## Top-down proteoforms in a laser-captured telencephalon section from adult zebrafish brain

A thin section of the telencephalon, the forebrain region that includes the pallium and subpallium, was cut from an adult zebrafish (Danio rerio) brain slice by laser capture microdissection. Proteins were extracted with a non-ionic detergent and repeated freeze-thaw, then analysed intact by capillary zone electrophoresis coupled to tandem mass spectrometry. Because this top-down approach identifies whole proteoforms rather than digested peptides, it works best for small proteins and also records truncations and modifications.

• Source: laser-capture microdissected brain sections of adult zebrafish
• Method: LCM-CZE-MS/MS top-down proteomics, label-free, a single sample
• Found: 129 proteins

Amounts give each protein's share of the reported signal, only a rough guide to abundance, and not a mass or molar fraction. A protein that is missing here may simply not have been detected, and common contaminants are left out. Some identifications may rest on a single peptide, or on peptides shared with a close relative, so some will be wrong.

| gene name | protein name | amount (%) |
| --- | --- | --- |
| tmsb4x | Thymosin beta | 15 |
| calm1a | Calmodulin | 14 |
| pvalb4 | Parvalbumin 4 | 11 |
| si:ch73-119p20.1 |  | 4.8 |
| marcksl1b | MARCKS-related protein 1-B | 3.8 |
| pvalb7 | Parvalbumin-7 | 3 |
| pvalb2 | Parvalbumin-2 | 2.9 |
| icn | Protein S100 | 2.7 |
| A0A2R8RR55 | Uncharacterized protein | 2 |
| tmsb2 | Thymosin beta | 1.8 |
| mustn1b | Musculoskeletal embryonic nuclear protein 1 | 1.6 |
| atp5pf | ATP synthase-coupling factor 6, mitochondrial | 1.5 |
| apoc1 | Apolipoprotein C-I | 1.4 |
| si:dkey-108k21.24 | Si:dkey-108k21.24 | 1.3 |
| cox8a | Cytochrome c oxidase subunit 8A | 1.1 |
| sncga | Gamma1b-synuclein | 1.1 |
| dbi | Diazepam-binding inhibitor (GABA receptor modulator, acyl-CoA binding protein) | 1 |
| nrgna | Neurogranin (protein kinase C substrate, RC3) a | 0.99 |
| sncb | Beta-synuclein | 0.96 |
| acbd7 | Acbd7 protein | 0.84 |
| pmelb | Premelanosome protein b | 0.84 |
| ptmaa | Prothymosin alpha-A | 0.82 |
| marcksl1a | MARCKS-related protein 1-A | 0.78 |
| fam183a | Family with sequence similarity 183 member A | 0.78 |
| cox8b | Cytochrome c oxidase subunit 8B | 0.76 |
| emd | LEM domain-containing protein | 0.75 |
| sod1 | Superoxide dismutase [Cu-Zn] | 0.75 |
| hist1h4l | Histone H4 | 0.74 |
| cox7a2a | Cytochrome c oxidase subunit 7A2a | 0.58 |
| pcp4a | Pcp4a | 0.56 |
| atp6v1g1 | V-type proton ATPase subunit G | 0.54 |
| si:dkey-276j7.1 | Si:dkey-276j7.1 | 0.43 |
| si:dkey-46i9.1 | Si:dkey-46i9.1 | 0.41 |
| marcksb | Myristoylated alanine-rich protein kinase C substrate b | 0.38 |
| atp5if1b | ATPase inhibitor B, mitochondrial | 0.33 |
| mbpa | Myelin basic protein | 0.31 |
| sumf2 | Sulfatase-modifying factor 2 | 0.28 |
| A0A2R8PY84 | Purkinje cell protein 4 | 0.24 |
| ptmab | Prothymosin alpha-B | 0.24 |
| pcp4l1 | Novel protein | 0.24 |
| hmgn2 | High mobility group nucleosomal-binding domain 2 | 0.23 |
| fam241a | Family with sequence similarity 241 member A | 0.22 |
| pvalb6 | Parvalbumin 6 | 0.22 |
| nedd8l |  | 0.19 |
| atp1b4 | Sodium/potassium-transporting ATPase subunit beta | 0.19 |
| h2ax1 | Histone H2A | 0.18 |
| h3f3a | Histone H3.3 | 0.18 |
| zgc:112234 | Histone H2B 1/2 | 0.17 |
| si:ch211-222l21.1 | Prothymosin alpha | 0.17 |
| tmsb1 | Thymosin beta | 0.15 |
| hmgn1b | Non-histone chromosomal protein HMG-like | 0.15 |
| rplp2 | 60S acidic ribosomal protein P2 | 0.15 |
| hist2h3ca1 | Histone H3 | 0.15 |
| map4l | Microtubule-associated protein | 0.15 |
| cox7c | Cytochrome c oxidase polypeptide VIIc | 0.13 |
| apoa2 | Apolipoprotein A-II | 0.13 |
| hmgn7 | High mobility group nucleosomal-binding domain 7 | 0.12 |
| cplx2l | Complexin 2 | 0.12 |
| sncgb | Synuclein, gamma b (breast cancer-specific protein 1) | 0.12 |
| atp5f1b | ATP synthase subunit beta | 0.12 |
| zgc:56493 | Thioredoxin | 0.11 |
| scg2b | Secretogranin-2b | 0.11 |
| ubb | Ubiquitin B | 0.1 |
| dynlrb1 | Dynein light chain roadblock | 0.098 |
| cox6b1 | Cytochrome c oxidase subunit | 0.097 |
| cckb | Cholecystokinin b | 0.088 |
| atp5mea | ATP synthase subunit e, mitochondrial | 0.074 |
| zgc:173552 | Histone H3 | 0.07 |
| otos | Otospiralin | 0.07 |
| fkbp1aa | Peptidylprolyl isomerase | 0.068 |
| atp5pd | ATP synthase subunit d, mitochondrial | 0.061 |
| cox6b2 | Cytochrome c oxidase subunit | 0.06 |
| h1-0 | H1.0 linker histone | 0.06 |
| zgc:113984 | Histone H3.2 | 0.056 |
| si:ch211-105c13.3 | Si:ch211-105c13.3 | 0.054 |
| si:dkey-16p21.8 | Si:dkey-16p21.8 | 0.051 |
| uqcrb | Cytochrome b-c1 complex subunit 7 | 0.049 |
| sec61b | SEC61 translocon subunit beta | 0.046 |
| tnnt3b | Troponin T type 3b (skeletal, fast) | 0.04 |
| hp1bp3 | Heterochromatin protein 1,-binding protein 3 | 0.04 |
| krt8 | Keratin, type II cytoskeletal 8 | 0.038 |
| sst1.1 | Somatostatin 1, tandem duplicate 1 | 0.037 |
| asb5a | Ankyrin repeat and SOCS box-containing 5a | 0.035 |
| si:ch73-343l4.1 | Si:ch73-343l4.1 | 0.034 |
| si:ch211-113a14.19 | Histone H2A | 0.034 |
| cirbpb | Cirbp protein | 0.03 |
| npy | Pro-neuropeptide Y | 0.029 |
| cox6a1 | Cytochrome c oxidase subunit | 0.029 |
| mbpb | Myelin basic protein | 0.028 |
| txn | Thioredoxin | 0.027 |
| timm10 | Mitochondrial import inner membrane translocase subunit Tim10 | 0.024 |
| ba2 | Hemoglobin subunit beta-2 | 0.022 |
| vapb | VAMP (vesicle-associated membrane protein)-associated protein B and C | 0.021 |
| stmn1b | Stathmin | 0.021 |
| sptan1 | Spectrin alpha, non-erythrocytic 1 | 0.021 |
| ndufb8 | NADH dehydrogenase [ubiquinone] 1 beta subcomplex subunit 8, mitochondrial | 0.02 |
| gal | Galanin peptides | 0.019 |
| ensab | Endosulfine alpha b | 0.017 |
| vamp2 | Vesicle-associated membrane protein 2 | 0.017 |
| penkb | Synenkephalin | 0.017 |
| hspb1 | Heat shock 27 kDa protein | 0.017 |
| zgc:63587 | Uncharacterized protein LOC393431 | 0.016 |
| hspe1 | Heat shock 10 protein 1 | 0.015 |
| atp5if1a | ATPase inhibitor A, mitochondrial | 0.015 |
| vat1 | Synaptic vesicle membrane protein VAT-1 homolog | 0.015 |
| calm2a | Calmodulin | 0.014 |
| neff1 | Uncharacterized protein LOC321113 | 0.013 |
| h2ax | Histone H2AX | 0.013 |
| basp1 | Brain acid soluble protein 1 homolog | 0.013 |
| h1-10 | H1.10 linker histone | 0.012 |
| mpz | Myelin protein zero | 0.012 |
| ptpn13 | Tyrosine-protein phosphatase non-receptor type 13 | 0.011 |
| cox5aa | Cytochrome c oxidase polypeptide Va | 0.01 |
| septin3 | Neuronal-specific septin-3 | 0.01 |
| ndufa8 | NADH dehydrogenase [ubiquinone] 1 alpha subcomplex subunit 8 | 0.0085 |
| pyya | Peptide YY-A | 0.0081 |
| ywhaba | 14-3-3 protein beta/alpha-A | 0.0077 |
| btf3l4 | Transcription factor BTF3 homolog 4 | 0.0064 |
| ndufb4 | Complex I-B15 | 0.006 |
| ubl7b | Ubiquitin-like 7 | 0.0059 |
| plp1b | DMalpha2b | 0.0055 |
| mrps36 | Mitochondrial ribosomal protein S36 | 0.005 |
| hmgn6 | High mobility group nucleosome-binding domain 6 | 0.0042 |
| paqr8 | Membrane progestin receptor beta | 0.0042 |
| si:ch211-137a8.4 | Enolase-phosphatase E1 | 0.004 |
| cngk | Cyclic nucleotide-gated potassium channel | 0.0037 |
| chchd10 | Coiled-coil-helix-coiled-coil-helix domain-containing 10 | 0.00066 |
| creb3l2 | Cyclic AMP-responsive element-binding protein 3-like protein 2 | 0.00036 |
| pin1 | Peptidyl-prolyl cis-trans isomerase | 0.00023 |

Small, abundant neuronal and cytoskeleton-regulating proteins lead the list: thymosin beta, calmodulin, several parvalbumins, MARCKS-related proteins, neurogranin and beta- and gamma-synucleins. Short mitochondrial oxidative-phosphorylation subunits such as cytochrome c oxidase subunits 7 and 8 and ATP synthase coupling factor 6 also appear, alongside myelin basic protein and the neuropeptide peptide YY-A. Values are shares of the total identified intensity, not absolute amounts. The method favours proteins of low molecular mass, so large proteins are under-represented, and the material is a single small section from one brain.